## RAD18 ubiquitin-fusion (TULIP2) conjugates after UV irradiation in BRCA1-knockout human RPE1 cells

RAD18 is a RING ubiquitin E3 ligase that works with the E2 enzymes RAD6A/B (UBE2A/UBE2B). It monoubiquitinates PCNA at lysine 164 at stalled replication forks, which recruits translesion DNA polymerases. Here RAD18 was fused to His-tagged ubiquitin (TULIP2) so that its substrates become covalently linked to it and can be purified on nickel beads under denaturing conditions. The wild-type fusion is compared with a conjugation-deficient ΔGG fusion in TP53- and BRCA1-knockout RPE1 cells given 40 J/m2 UV and 5 h of recovery.

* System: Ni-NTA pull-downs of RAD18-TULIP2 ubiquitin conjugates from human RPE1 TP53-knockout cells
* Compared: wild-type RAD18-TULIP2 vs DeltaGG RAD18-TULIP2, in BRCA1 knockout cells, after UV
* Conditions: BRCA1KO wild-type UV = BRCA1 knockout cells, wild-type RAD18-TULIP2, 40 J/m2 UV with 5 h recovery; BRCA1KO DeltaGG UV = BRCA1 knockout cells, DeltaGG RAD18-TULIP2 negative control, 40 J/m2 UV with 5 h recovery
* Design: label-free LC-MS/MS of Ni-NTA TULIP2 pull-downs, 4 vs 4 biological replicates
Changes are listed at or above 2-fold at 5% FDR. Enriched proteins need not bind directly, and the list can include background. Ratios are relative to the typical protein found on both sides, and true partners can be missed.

Of 1428 proteins tested, 13 were enriched.

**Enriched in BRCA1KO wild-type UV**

| gene | description | factor |
| --- | --- | --- |
| PCNA | Proliferating cell nuclear antigen | 83x |
| RPS10 | Small ribosomal subunit protein eS10 | 17x |
| RPS20 | Small ribosomal subunit protein uS10 | 13x |
| SUMO1 | Small ubiquitin-related modifier 1 | 11x |
| SUMO3 | Small ubiquitin-related modifier 3 | 6.4x |
| SUMO2 | Small ubiquitin-related modifier 2 | 5.8x |
| RPS7 | Small ribosomal subunit protein eS7 | 5.8x |
| NAP1L1 | Nucleosome assembly protein 1-like 1 | 3.5x |
| H2AC18/H2AC11/H2AC12/… | Histone H2A type 2-A | 3.3x |
| SRRM2 | Serine/arginine repetitive matrix protein 2 | 2.6x |

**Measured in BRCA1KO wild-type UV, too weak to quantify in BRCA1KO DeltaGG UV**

| gene | protein name | replicates detected |
| --- | --- | --- |
| CAVIN1 | Caveolae-associated protein 1 | 4/4 |
| RPS19 | Small ribosomal subunit protein eS19 | 4/4 |
| GNG12 | Guanine nucleotide-binding protein G(I)/G(S)/G(O) subunit gamma-12 | 4/4 |

PCNA is by far the most enriched protein, consistent with RAD18's role in damage-induced PCNA ubiquitination. Several small ribosomal subunit proteins (RPS10, RPS20, RPS7, RPS19) and the SUMO paralogues are also enriched. The SUMO signal may come from mixed SUMO–ubiquitin conjugates purified along with the fusion rather than from direct modification by RAD18.